**Mycobacterium marinum 20-beta-hydroxysteroid dehydrogenase FabG3 (fabG3)**

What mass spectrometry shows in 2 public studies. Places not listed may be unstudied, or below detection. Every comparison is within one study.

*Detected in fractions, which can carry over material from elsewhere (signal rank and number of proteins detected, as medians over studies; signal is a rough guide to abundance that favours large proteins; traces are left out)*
cultured cells, cell surface	#310 of 1500 (1 study)
cultured cells, culture medium	#500 of 1800 (1 study)

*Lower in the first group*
pecA/pecB/pecC triple frameshift mutant vs wild type — surface-associated protein fraction (Genapol X-080 extract) of Mycobacterium marinum cultures — 2× (n=3)